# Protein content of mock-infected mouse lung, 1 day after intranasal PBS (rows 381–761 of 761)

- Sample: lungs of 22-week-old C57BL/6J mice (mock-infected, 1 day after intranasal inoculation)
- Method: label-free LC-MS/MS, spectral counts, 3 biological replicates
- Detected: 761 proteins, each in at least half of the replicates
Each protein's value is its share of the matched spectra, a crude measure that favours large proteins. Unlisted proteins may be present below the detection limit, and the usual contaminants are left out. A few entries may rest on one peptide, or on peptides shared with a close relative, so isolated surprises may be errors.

381. Rps18 Small ribosomal subunit protein uS13  0.053%
382. Pdhb Pyruvate dehydrogenase E1 component subunit beta, mitochondrial  0.053%
383. Prdx3 Thioredoxin-dependent peroxide reductase, mitochondrial  0.053%
384. H1-0 Histone H1.0  0.053%
385. Cfi Complement factor I  0.053%
386. Fgb Fibrinogen beta chain  0.053%, found in 2 of 3
387. G6pdx Glucose-6-phosphate 1-dehydrogenase X  0.052%
388. Atp5po ATP synthase peripheral stalk subunit OSCP, mitochondrial  0.052%
389. Tufm Elongation factor Tu, mitochondrial  0.052%
390. S100a11 Protein S100-A11  0.052%
391. Rpl23a Large ribosomal subunit protein uL23  0.052%
392. Myl4 Myosin light chain 4  0.052%
393. Dusp3 Dual specificity protein phosphatase 3  0.052%
394. Serpinb1a/Serpinb1b/Serpinb1c Leukocyte elastase inhibitor A  0.052%
395. Lyz2 Lysozyme C-2  0.052%
396. Psma6 Proteasome subunit alpha type-6  0.051%
397. Serpinf2 Alpha-2-antiplasmin  0.051%
398. Rab11a Ras-related protein Rab-11A  0.051%
399. Cyp2b10 Cytochrome P450 2B10  0.05%
400. Hbb-b2 Hemoglobin subunit beta-2  0.05%
401. Gpx3 Glutathione peroxidase 3  0.05%
402. Eml2 Echinoderm microtubule-associated protein-like 2  0.05%
403. Hadhb Trifunctional enzyme subunit beta, mitochondrial  0.05%, found in 2 of 3
404. Limch1 LIM and calponin homology domains-containing protein 1  0.05%, found in 2 of 3
405. Rpn1 Dolichyl-diphosphooligosaccharide--protein glycosyltransferase subunit 1  0.049%
406. Syncrip Heterogeneous nuclear ribonucleoprotein Q  0.049%
407. Capn2 Calpain-2 catalytic subunit  0.049%
408. Rplp2 Large ribosomal subunit protein P2  0.049%
409. Cmpk1 UMP-CMP kinase  0.049%
410. Ogn Mimecan  0.049%
411. Acot2 Acyl-coenzyme A thioesterase 2, mitochondrial  0.049%
412. Pacsin2 Protein kinase C and casein kinase substrate in neurons protein 2  0.049%
413. Naxd ATP-dependent (S)-NAD(P)H-hydrate dehydratase  0.049%
414. Bphl Serine hydrolase BPHL  0.049%
415. Rps6 Small ribosomal subunit protein eS6  0.049%
416. Naca Nascent polypeptide-associated complex subunit alpha, muscle-specific form  0.049%
417. Pdia6 Protein disulfide-isomerase A6  0.048%
418. Cyb5a Cytochrome b5  0.048%
419. Cycs Cytochrome c, somatic  0.048%
420. Ppp1r12a Protein phosphatase 1 regulatory subunit 12A  0.048%
421. Adh5 Alcohol dehydrogenase class-3  0.048%
422. Hagh Hydroxyacylglutathione hydrolase, mitochondrial  0.048%
423. Aldh6a1 Methylmalonate-semialdehyde/malonate-semialdehyde dehydrogenase [acylating], mitochondrial  0.047%
424. Adk Adenosine kinase  0.046%
425. Rplp0 Large ribosomal subunit protein uL10  0.046%
426. Psmd2 26S proteasome non-ATPase regulatory subunit 2  0.046%
427. Mvp Major vault protein  0.046%
428. Sh3bgrl3 SH3 domain-binding glutamic acid-rich-like protein 3  0.046%
429. Me1 NADP-dependent malic enzyme  0.046%
430. Capns1 Calpain small subunit 1  0.046%
431. Mapre1 Microtubule-associated protein RP/EB family member 1  0.046%, found in 2 of 3
432. Gc Vitamin D-binding protein  0.046%, found in 2 of 3
433. Vps35 Vacuolar protein sorting-associated protein 35  0.046%
434. Rps23 Small ribosomal subunit protein uS12  0.046%
435. Hibadh 3-hydroxyisobutyrate dehydrogenase, mitochondrial  0.046%
436. Ybx1 Y-box-binding protein 1  0.046%
437. Atp5pd ATP synthase peripheral stalk subunit d, mitochondrial  0.046%
438. Rpl19 Large ribosomal subunit protein eL19  0.046%
439. Rad23b UV excision repair protein RAD23 homolog B  0.046%
440. Rps24 Small ribosomal subunit protein eS24  0.046%
441. Rps3a Small ribosomal subunit protein eS1  0.046%
442. Txnrd1 Thioredoxin reductase 1, cytoplasmic  0.046%
443. Nono Non-POU domain-containing octamer-binding protein  0.045%
444. Srsf3 Serine/arginine-rich splicing factor 3  0.045%
445. Acat2 Acetyl-CoA acetyltransferase, cytosolic  0.045%
446. Fbln5 Fibulin-5  0.045%
447. Capza2 F-actin-capping protein subunit alpha-2  0.045%
448. Aldh1a7 Aldehyde dehydrogenase, cytosolic 1  0.044%, found in 2 of 3
449. Psmb3 Proteasome subunit beta type-3  0.044%, found in 2 of 3
450. Anxa11 Annexin A11  0.044%, found in 2 of 3
451. Acot1 Acyl-coenzyme A thioesterase 1  0.044%, found in 2 of 3
452. Pon1 Serum paraoxonase/arylesterase 1  0.043%
453. Fetub Fetuin-B  0.043%
454. Mtco2 Cytochrome c oxidase subunit 2  0.043%
455. Rpn2 Dolichyl-diphosphooligosaccharide--protein glycosyltransferase subunit 2  0.043%
456. Apoa2 Apolipoprotein A-II  0.042%
457. Hnrnpul2 Heterogeneous nuclear ribonucleoprotein U-like protein 2  0.042%
458. Prkar2a cAMP-dependent protein kinase type II-alpha regulatory subunit  0.042%
459. Itih1 Inter-alpha-trypsin inhibitor heavy chain H1  0.042%
460. Pcca Propionyl-CoA carboxylase alpha chain, mitochondrial  0.042%, found in 2 of 3
461. Sh3bgrl Adapter Sh3bgrl  0.041%
462. Chi3l1 Chitinase-3-like protein 1  0.041%
463. Hspa1a/Hspa1b/Hspa1l Heat shock 70 kDa protein 1A  0.041%
464. Dcxr L-xylulose reductase  0.041%
465. Arpc1b Actin-related protein 2/3 complex subunit 1B  0.041%
466. Fabp3 Fatty acid-binding protein, heart  0.041%
467. Bgn Biglycan  0.041%
468. Rpl35 Large ribosomal subunit protein uL29  0.041%
469. Sfpq Splicing factor, proline- and glutamine-rich  0.041%
470. Vapa Vesicle-associated membrane protein-associated protein A  0.041%, found in 2 of 3
471. Hsd17b4 Peroxisomal multifunctional enzyme type 2  0.041%, found in 2 of 3
472. Ckm Creatine kinase M-type  0.041%, found in 2 of 3
473. Ech1 Delta(3,5)-Delta(2,4)-dienoyl-CoA isomerase, mitochondrial  0.04%
474. Tgfb1i1 Transforming growth factor beta-1-induced transcript 1 protein  0.04%
475. Gnb1/Gnb2 Guanine nucleotide-binding protein G(I)/G(S)/G(T) subunit beta-1  0.04%
476. Marcks Myristoylated alanine-rich C-kinase substrate  0.039%
477. Cyp2b19 Cytochrome P450 2B19  0.039%
478. Hnrnpl Heterogeneous nuclear ribonucleoprotein L  0.039%
479. Ctsb Cathepsin B  0.039%
480. Ctsz Cathepsin Z  0.039%
481. Cfl2 Cofilin-2  0.039%
482. Rpl11 Large ribosomal subunit protein uL5  0.039%
483. Cct5 T-complex protein 1 subunit epsilon  0.039%
484. Psmb6 Proteasome subunit beta type-6  0.039%
485. Cast Calpastatin  0.039%, found in 2 of 3
486. Plxdc2 Plexin domain-containing protein 2  0.038%
487. Hrg Histidine-rich glycoprotein  0.038%
488. Ywhah 14-3-3 protein eta  0.038%
489. Rpl12 Large ribosomal subunit protein uL11  0.038%
490. Cgn Cingulin  0.038%
491. Alyref THO complex subunit 4  0.038%
492. Cct8 T-complex protein 1 subunit theta  0.037%, found in 2 of 3
493. Lims1 LIM and senescent cell antigen-like-containing domain protein 1  0.037%, found in 2 of 3
494. Gyg1 Glycogenin-1  0.036%
495. H6pd GDH/6PGL endoplasmic bifunctional protein  0.036%, found in 2 of 3
496. P01864 Ig gamma-2A chain C region secreted form  0.036%, found in 2 of 3
497. Hp1bp3 Heterochromatin protein 1-binding protein 3  0.036%, found in 2 of 3
498. Eef1g Elongation factor 1-gamma  0.036%, found in 2 of 3
499. Plvap Plasmalemma vesicle-associated protein  0.036%, found in 2 of 3
500. Kgd4 Alpha-ketoglutarate dehydrogenase component 4  0.035%
501. Sacm1l Phosphatidylinositol-3-phosphatase SAC1  0.035%
502. Septin4 Septin-4  0.035%
503. Arpc3 Actin-related protein 2/3 complex subunit 3  0.035%
504. Nit1 Deaminated glutathione amidase  0.035%
505. Got1 Aspartate aminotransferase, cytoplasmic  0.035%, found in 2 of 3
506. Psmb4 Proteasome subunit beta type-4  0.035%, found in 2 of 3
507. Rpl31 Large ribosomal subunit protein eL31  0.035%
508. Sri Sorcin  0.035%
509. Ctsc Dipeptidyl peptidase 1  0.035%
510. Acot7 Cytosolic acyl coenzyme A thioester hydrolase  0.035%
511. Dlst Dihydrolipoyllysine-residue succinyltransferase component of 2-oxoglutarate dehydrogenase complex, mitochondrial  0.035%
512. Acp1 Low molecular weight phosphotyrosine protein phosphatase  0.035%
513. Rpl32 Large ribosomal subunit protein eL32  0.035%
514. Septin8 Septin-8  0.035%
515. Rab35 Ras-related protein Rab-35  0.034%, found in 2 of 3
516. C4b Complement C4-B  0.034%, found in 2 of 3
517. Ube2n Ubiquitin-conjugating enzyme E2 N  0.033%, found in 2 of 3
518. Cdc42 Cell division control protein 42 homolog  0.033%, found in 2 of 3
519. Naga Alpha-N-acetylgalactosaminidase  0.033%, found in 2 of 3
520. Pgm2 Phosphopentomutase  0.033%, found in 2 of 3
521. Acadm Medium-chain specific acyl-CoA dehydrogenase, mitochondrial  0.032%
522. Ppa2 Inorganic pyrophosphatase 2, mitochondrial  0.032%
523. Rps4x Small ribosomal subunit protein eS4  0.032%
524. Pura Transcriptional activator protein Pur-alpha  0.032%
525. Hsd17b11 Estradiol 17-beta-dehydrogenase 11  0.032%
526. Rbp1 Retinol-binding protein 1  0.032%
527. Dazap1 DAZ-associated protein 1  0.032%
528. H2-Q10 H-2 class I histocompatibility antigen, Q10 alpha chain  0.032%
529. Pgls 6-phosphogluconolactonase  0.032%
530. Ptgis Prostacyclin synthase  0.032%, found in 2 of 3
531. Ctnnd1 Catenin delta-1  0.032%, found in 2 of 3
532. Acox1 Peroxisomal acyl-coenzyme A oxidase 1  0.032%, found in 2 of 3
533. Vtn Vitronectin  0.032%, found in 2 of 3
534. Rps5 Small ribosomal subunit protein uS7  0.031%
535. Rpl10a Large ribosomal subunit protein uL1  0.031%
536. Bcap31 B-cell receptor-associated protein 31  0.031%
537. Etfb Electron transfer flavoprotein subunit beta  0.031%
538. Ttc38 Tetratricopeptide repeat protein 38  0.031%, found in 2 of 3
539. Matr3 Matrin-3  0.03%, found in 2 of 3
540. Maob Amine oxidase [flavin-containing] B  0.03%, found in 2 of 3
541. Ppp1cb Serine/threonine-protein phosphatase PP1-beta catalytic subunit  0.03%, found in 2 of 3
542. Prpf8 Pre-mRNA-processing-splicing factor 8  0.03%, found in 2 of 3
543. Fabp4 Fatty acid-binding protein, adipocyte  0.03%, found in 2 of 3
544. Fah Fumarylacetoacetase  0.03%, found in 2 of 3
545. Vdac2 Non-selective voltage-gated ion channel VDAC2  0.029%
546. Kctd12 BTB/POZ domain-containing protein KCTD12  0.029%
547. Bcam Basal cell adhesion molecule  0.029%
548. Sgta Small glutamine-rich tetratricopeptide repeat-containing protein alpha  0.029%
549. Rps8 Small ribosomal subunit protein eS8  0.029%
550. Cct4 T-complex protein 1 subunit delta  0.029%
551. Dctn2 Dynactin subunit 2  0.029%
552. Aldh1l1 Cytosolic 10-formyltetrahydrofolate dehydrogenase  0.029%
553. Ctsh Pro-cathepsin H  0.029%
554. Aqp1 Aquaporin-1  0.029%
555. Rpl21 Large ribosomal subunit protein eL21  0.029%
556. Coro1b Coronin-1B  0.029%
557. Psma3 Proteasome subunit alpha type-3  0.029%, found in 2 of 3
558. Tns3 Tensin-3  0.029%, found in 2 of 3
559. Rpl28 Large ribosomal subunit protein eL28  0.029%, found in 2 of 3
560. Tmod3 Tropomodulin-3  0.029%, found in 2 of 3
561. Stom Stomatin  0.029%, found in 2 of 3
562. Rab10 Ras-related protein Rab-10  0.028%, found in 2 of 3
563. Nedd8 Ubiquitin-like protein NEDD8  0.028%, found in 2 of 3
564. Vwa5a von Willebrand factor A domain-containing protein 5A  0.028%, found in 2 of 3
565. Gss Glutathione synthetase  0.028%
566. Hdhd2 Haloacid dehalogenase-like hydrolase domain-containing protein 2  0.028%
567. Rpl37a Large ribosomal subunit protein eL43  0.028%
568. Alad Delta-aminolevulinic acid dehydratase  0.028%
569. Hmgb2 High mobility group protein B2  0.028%
570. Eef1b Elongation factor 1-beta  0.028%
571. Dnajc8 DnaJ homolog subfamily C member 8  0.028%
572. Rtn4 Reticulon-4  0.028%
573. Fkbp2 Peptidyl-prolyl cis-trans isomerase FKBP2  0.028%
574. Iah1 Isoamyl acetate-hydrolyzing esterase 1 homolog  0.028%
575. Dhdh Trans-1,2-dihydrobenzene-1,2-diol dehydrogenase  0.028%
576. Rpl29 Large ribosomal subunit protein eL29  0.028%
577. H2ac21/H2ax Histone H2A type 2-B  0.028%
578. Gnaq Guanine nucleotide-binding protein G(q) subunit alpha  0.028%
579. Plin3 Perilipin-3  0.028%
580. Ssr1 Translocon-associated protein subunit alpha  0.028%
581. Eno3 Beta-enolase  0.028%
582. Mat2b Methionine adenosyltransferase 2 subunit beta  0.028%
583. Srsf10 Serine/arginine-rich splicing factor 10  0.028%
584. Ablim1 Actin-binding LIM protein 1  0.028%
585. Picalm Phosphatidylinositol-binding clathrin assembly protein  0.028%
586. Mtpn Myotrophin  0.028%
587. Aldh9a1 4-trimethylaminobutyraldehyde dehydrogenase  0.028%
588. Apoe Apolipoprotein E  0.028%
589. Atp5f1c ATP synthase F(1) complex subunit gamma, mitochondrial  0.028%
590. Ola1 Obg-like ATPase 1  0.028%
591. Npepps Puromycin-sensitive aminopeptidase  0.028%, found in 2 of 3
592. Capza1 F-actin-capping protein subunit alpha-1  0.027%, found in 2 of 3
593. Pdha1 Pyruvate dehydrogenase E1 component subunit alpha, somatic form, mitochondrial  0.027%, found in 2 of 3
594. Kif5b Kinesin-1 heavy chain  0.026%, found in 2 of 3
595. Ap2a2 AP-2 complex subunit alpha-2  0.026%, found in 2 of 3
596. Cryab Alpha-crystallin B chain  0.026%, found in 2 of 3
597. Cav2 Caveolin-2  0.025%, found in 2 of 3
598. Hspa12b Heat shock 70 kDa protein 12B  0.025%, found in 2 of 3
599. Myof Myoferlin  0.025%, found in 2 of 3
600. Vdac3 Non-selective voltage-gated ion channel VDAC3  0.025%, found in 2 of 3
601. Gucy1b1 Guanylate cyclase soluble subunit beta-1  0.025%, found in 2 of 3
602. Cyc1 Cytochrome c1, heme protein, mitochondrial  0.025%, found in 2 of 3
603. Atp5pb ATP synthase peripheral stalk subunit b, mitochondrial  0.025%, found in 2 of 3
604. Tubb1 Tubulin beta-1 chain  0.025%, found in 2 of 3
605. Ppa1 Inorganic pyrophosphatase  0.025%, found in 2 of 3
606. Hpgd 15-hydroxyprostaglandin dehydrogenase [NAD(+)]  0.025%, found in 2 of 3
607. Hras/Kras/Nras GTPase HRas  0.025%, found in 2 of 3
608. Dpp3 Dipeptidyl peptidase 3  0.025%, found in 2 of 3
609. Sars1 Serine--tRNA ligase, cytoplasmic  0.025%, found in 2 of 3
610. Eif5 Eukaryotic translation initiation factor 5  0.025%, found in 2 of 3
611. Hbb-bh0/Hbb-bh1 Hemoglobin subunit beta-H0  0.025%
612. Phb2 Prohibitin-2  0.025%
613. Rpl22 Large ribosomal subunit protein eL22  0.025%
614. Eif4h Eukaryotic translation initiation factor 4H  0.025%
615. P01644 Ig kappa chain V-V region HP R16.7  0.025%
616. Psmc1 26S proteasome regulatory subunit 4  0.025%
617. Copb2 Coatomer subunit beta'  0.025%
618. Gsr Glutathione reductase, mitochondrial  0.025%
619. Chtop Chromatin target of PRMT1 protein  0.025%
620. Glod4 Glyoxalase domain-containing protein 4  0.025%
621. Rpl36a Large ribosomal subunit protein eL42  0.025%
622. Ptges3 Prostaglandin E synthase 3  0.025%
623. Elovl1 Very long chain fatty acid elongase 1  0.025%
624. Snrpb/Snrpn Small nuclear ribonucleoprotein-associated protein B  0.025%
625. Tbca Tubulin-specific chaperone A  0.025%
626. Snrpe Small nuclear ribonucleoprotein E  0.025%
627. Rab14 Ras-related protein Rab-14  0.025%
628. A1bg Alpha-1B-glycoprotein  0.025%
629. Acadvl Very long-chain specific acyl-CoA dehydrogenase, mitochondrial  0.025%
630. Spr Sepiapterin reductase  0.025%
631. Acaa1a 3-ketoacyl-CoA thiolase A, peroxisomal  0.024%, found in 2 of 3
632. Dars1 Aspartate--tRNA ligase, cytoplasmic  0.024%, found in 2 of 3
633. Cbr1 Carbonyl reductase [NADPH] 1  0.024%, found in 2 of 3
634. Akap5 A-kinase anchor protein 5  0.024%, found in 2 of 3
635. Rpl14 Large ribosomal subunit protein eL14  0.024%, found in 2 of 3
636. Carhsp1 Calcium-regulated heat stable protein 1  0.024%, found in 2 of 3
637. Dynll1 Dynein light chain 1, cytoplasmic  0.024%, found in 2 of 3
638. Arhgap1 Rho GTPase-activating protein 1  0.024%, found in 2 of 3
639. Nudc Nuclear migration protein nudC  0.024%, found in 2 of 3
640. Apip Methylthioribulose-1-phosphate dehydratase  0.024%, found in 2 of 3
641. Tuba1b/Tuba1c Tubulin alpha-1B chain  0.024%, found in 2 of 3
642. Cd93 Complement component C1q receptor  0.022%, found in 2 of 3
643. Aldh16a1 Aldehyde dehydrogenase family 16 member A1  0.022%, found in 2 of 3
644. Cct3 T-complex protein 1 subunit gamma  0.022%, found in 2 of 3
645. Tgm2 Protein-glutamine gamma-glutamyltransferase 2  0.022%, found in 2 of 3
646. Sqor Sulfide:quinone oxidoreductase, mitochondrial  0.022%, found in 2 of 3
647. S100a8 Protein S100-A8  0.022%, found in 2 of 3
648. Nt5c 5'(3')-deoxyribonucleotidase, cytosolic type  0.022%, found in 2 of 3
649. Psma4 Proteasome subunit alpha type-4  0.022%, found in 2 of 3
650. Dpp4 Dipeptidyl peptidase 4  0.022%, found in 2 of 3
651. Gstk1 Glutathione S-transferase kappa 1  0.022%, found in 2 of 3
652. Ptgr2 Prostaglandin reductase 2  0.021%
653. Srsf7 Serine/arginine-rich splicing factor 7  0.021%
654. Capg Macrophage-capping protein  0.021%
655. Arpc5 Actin-related protein 2/3 complex subunit 5  0.021%
656. Prrc1 Protein PRRC1  0.021%
657. Purb Transcriptional regulator protein Pur-beta  0.021%
658. Rplp1 Large ribosomal subunit protein P1  0.021%
659. Ppp1r7 Protein phosphatase 1 regulatory subunit 7  0.021%
660. Fkbp4 Peptidyl-prolyl cis-trans isomerase FKBP4  0.021%
661. Mcam Cell surface glycoprotein MUC18  0.021%
662. Myadm Myeloid-associated differentiation marker  0.021%
663. Dync1i2 Cytoplasmic dynein 1 intermediate chain 2  0.021%
664. Tpd52l2 Tumor protein D54  0.021%
665. Rpl17 Large ribosomal subunit protein uL22  0.021%
666. Kpnb1 Importin subunit beta-1  0.021%
667. Sfn 14-3-3 protein sigma  0.021%
668. Clu Clusterin  0.021%
669. Aldh4a1 Delta-1-pyrroline-5-carboxylate dehydrogenase, mitochondrial  0.021%, found in 2 of 3
670. Aldh7a1 Alpha-aminoadipic semialdehyde dehydrogenase  0.021%, found in 2 of 3
671. Dlat Dihydrolipoyllysine-residue acetyltransferase component of pyruvate dehydrogenase complex, mitochondrial  0.021%, found in 2 of 3
672. Gatd3 Glutamine amidotransferase-like class 1 domain-containing protein 3, mitochondrial  0.02%, found in 2 of 3
673. Terb1 Telomere repeats-binding bouquet formation protein 1  0.02%, found in 2 of 3
674. Ppp3ca Protein phosphatase 3 catalytic subunit alpha  0.02%, found in 2 of 3
675. Rpl18a Large ribosomal subunit protein eL20  0.02%, found in 2 of 3
676. Khsrp Far upstream element-binding protein 2  0.02%, found in 2 of 3
677. Cdv3 Protein CDV3  0.02%, found in 2 of 3
678. Psmc6 26S proteasome regulatory subunit 10B  0.019%, found in 2 of 3
679. Mylk Myosin light chain kinase, smooth muscle  0.019%, found in 2 of 3
680. Ndufa4 Cytochrome c oxidase subunit NDUFA4  0.019%, found in 2 of 3
681. Ppm1f Protein phosphatase 1F  0.019%, found in 2 of 3
682. Tcea1 Transcription elongation factor A protein 1  0.019%, found in 2 of 3
683. Psmd7 26S proteasome non-ATPase regulatory subunit 7  0.019%, found in 2 of 3
684. Cox6a1 Cytochrome c oxidase subunit 6A1, mitochondrial  0.019%, found in 2 of 3
685. Arpc4 Actin-related protein 2/3 complex subunit 4  0.019%, found in 2 of 3
686. Rnpep Aminopeptidase B  0.019%, found in 2 of 3
687. Serpinh1 Serpin H1  0.019%, found in 2 of 3
688. Tcp1 T-complex protein 1 subunit alpha  0.018%, found in 2 of 3
689. Dbt Lipoamide acyltransferase component of branched-chain alpha-keto acid dehydrogenase complex, mitochondrial  0.018%, found in 2 of 3
690. Myl9 Myosin regulatory light polypeptide 9  0.018%, found in 2 of 3
691. Ces1 Liver carboxylesterase 1  0.018%, found in 2 of 3
692. Hnrnph2 Heterogeneous nuclear ribonucleoprotein H2  0.018%, found in 2 of 3
693. Acss1 Acetyl-coenzyme A synthetase 2-like, mitochondrial  0.018%, found in 2 of 3
694. Atp5me ATP synthase F(0) complex subunit e, mitochondrial  0.018%, found in 2 of 3
695. Uap1l1 UDP-N-acetylhexosamine pyrophosphorylase-like protein 1  0.018%, found in 2 of 3
696. Cpn2 Carboxypeptidase N subunit 2  0.018%, found in 2 of 3
697. Sftpc Surfactant protein C  0.018%, found in 2 of 3
698. Ddah2 Putative hydrolase DDAH2  0.018%, found in 2 of 3
699. Lgals1 Galectin-1  0.018%, found in 2 of 3
700. Ide Insulin-degrading enzyme  0.018%, found in 2 of 3
701. Hdgf Hepatoma-derived growth factor  0.018%, found in 2 of 3
702. Sord Sorbitol dehydrogenase  0.018%, found in 2 of 3
703. Ftl1 Ferritin light chain 1  0.018%, found in 2 of 3
704. Rpl5 Large ribosomal subunit protein uL18  0.018%, found in 2 of 3
705. Mccc2 Methylcrotonoyl-CoA carboxylase beta chain, mitochondrial  0.018%, found in 2 of 3
706. Mecp2 Methyl-CpG-binding protein 2  0.018%, found in 2 of 3
707. Epb42 Protein 4.2  0.018%, found in 2 of 3
708. Ddx39a/Ddx39b ATP-dependent RNA helicase DDX39A  0.018%, found in 2 of 3
709. Rpia Ribose-5-phosphate isomerase  0.018%, found in 2 of 3
710. Nipsnap2 Protein NipSnap homolog 2  0.018%, found in 2 of 3
711. Igkv12-41 Immunoglobulin kappa chain variable 12-41  0.018%, found in 2 of 3
712. Anxa7 Annexin A7  0.017%, found in 2 of 3
713. Dpysl3 Dihydropyrimidinase-related protein 3  0.017%, found in 2 of 3
714. B2m Beta-2-microglobulin  0.017%, found in 2 of 3
715. Crip1 Cysteine-rich protein 1  0.017%, found in 2 of 3
716. Capzb F-actin-capping protein subunit beta  0.017%, found in 2 of 3
717. Rps20 Small ribosomal subunit protein uS10  0.017%, found in 2 of 3
718. Ighv1-61/Ighv1-62-3/Ighv1-72 Ig heavy chain V region 3  0.017%, found in 2 of 3
719. Rras2 Ras-related protein R-Ras2  0.017%, found in 2 of 3
720. Rab8a Ras-related protein Rab-8A  0.017%, found in 2 of 3
721. Pgp Glycerol-3-phosphate phosphatase  0.017%, found in 2 of 3
722. Hspg2 Basement membrane-specific heparan sulfate proteoglycan core protein  0.017%, found in 2 of 3
723. Wasf1/Wasf2 Actin-binding protein WASF1  0.017%, found in 2 of 3
724. Tra2b Transformer-2 protein homolog beta  0.014%, found in 2 of 3
725. Fth1 Ferritin heavy chain  0.014%, found in 2 of 3
726. Lrp1 Prolow-density lipoprotein receptor-related protein 1  0.014%, found in 2 of 3
727. Idh3g Isocitrate dehydrogenase [NAD] subunit gamma 1, mitochondrial  0.014%, found in 2 of 3
728. Hmgn2 Non-histone chromosomal protein HMG-17  0.014%, found in 2 of 3
729. Hmgn1 Non-histone chromosomal protein HMG-14  0.014%, found in 2 of 3
730. Grhpr Glyoxylate reductase/hydroxypyruvate reductase  0.014%, found in 2 of 3
731. Gorasp2 Golgi reassembly-stacking protein 2  0.014%, found in 2 of 3
732. Fbxl16 F-box/LRR-repeat protein 16  0.014%, found in 2 of 3
733. Cygb Cytoglobin  0.014%, found in 2 of 3
734. Tspo Translocator protein  0.014%, found in 2 of 3
735. Crk Adapter molecule crk  0.014%, found in 2 of 3
736. Comt Catechol O-methyltransferase  0.014%, found in 2 of 3
737. Cbr3 Carbonyl reductase [NADPH] 3  0.014%, found in 2 of 3
738. Cpq Carboxypeptidase Q  0.014%, found in 2 of 3
739. Blmh Bleomycin hydrolase  0.014%, found in 2 of 3
740. Aprt Adenine phosphoribosyltransferase  0.014%, found in 2 of 3
741. Rab15 Ras-related protein Rab-15  0.014%, found in 2 of 3
742. Lsp1 Lymphocyte-specific protein 1  0.014%, found in 2 of 3
743. Mif Macrophage migration inhibitory factor  0.014%, found in 2 of 3
744. Ndrg2 Protein NDRG2  0.014%, found in 2 of 3
745. Pa2g4 Proliferation-associated protein 2G4  0.014%, found in 2 of 3
746. Tmod1 Tropomodulin-1  0.014%, found in 2 of 3
747. Tom1l2 TOM1-like protein 2  0.014%, found in 2 of 3
748. Cct6a T-complex protein 1 subunit zeta  0.014%, found in 2 of 3
749. Synm Synemin  0.014%, found in 2 of 3
750. Sucla2 Succinate--CoA ligase [ADP-forming] subunit beta, mitochondrial  0.014%, found in 2 of 3
751. Sod1 Superoxide dismutase [Cu-Zn]  0.014%, found in 2 of 3
752. Uba2 SUMO-activating enzyme subunit 2  0.014%, found in 2 of 3
753. Rock2 Rho-associated protein kinase 2  0.014%, found in 2 of 3
754. Hnrnpa0 Heterogeneous nuclear ribonucleoprotein A0  0.014%, found in 2 of 3
755. Rpl35a Large ribosomal subunit protein eL33  0.014%, found in 2 of 3
756. Paics Bifunctional phosphoribosylaminoimidazole carboxylase/phosphoribosylaminoimidazole succinocarboxamide synthetase  0.014%, found in 2 of 3
757. Psmd11 26S proteasome non-ATPase regulatory subunit 11  0.014%, found in 2 of 3
758. Psmb5 Proteasome subunit beta type-5  0.014%, found in 2 of 3
759. Prep Prolyl endopeptidase  0.014%, found in 2 of 3
760. Pcbp1 Poly(rC)-binding protein 1  0.014%, found in 2 of 3
761. Impa1 Inositol monophosphatase 1  0.014%, found in 2 of 3